== dapA (4-hydroxy-tetrahydrodipicolinate synthase) in Helicobacter pylori ==

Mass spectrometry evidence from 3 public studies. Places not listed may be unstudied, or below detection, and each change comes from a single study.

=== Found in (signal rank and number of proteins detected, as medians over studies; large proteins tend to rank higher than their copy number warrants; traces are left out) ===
* cultured cells	no. 400 of 1100 (3 studies, 350 to 680)

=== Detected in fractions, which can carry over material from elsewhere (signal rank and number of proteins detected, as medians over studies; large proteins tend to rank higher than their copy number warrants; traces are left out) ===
* cultured cells, shaving supernatant	no. 200 of 800 (1 study)

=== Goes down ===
* trypsin shaving vs no trypsin, 10 min, unfixed cells, in shaving supernatant of live Helicobacter pylori strain J99 cells: 1.8x (n=4)
* trypsin shaving vs no trypsin, 20 min, unfixed cells, in shaving supernatant of live Helicobacter pylori strain J99 cells: 1.9x (n=4)
* trypsin shaving vs no trypsin, 30 min, unfixed cells, in shaving supernatant of live Helicobacter pylori strain J99 cells: 2.1x (n=4)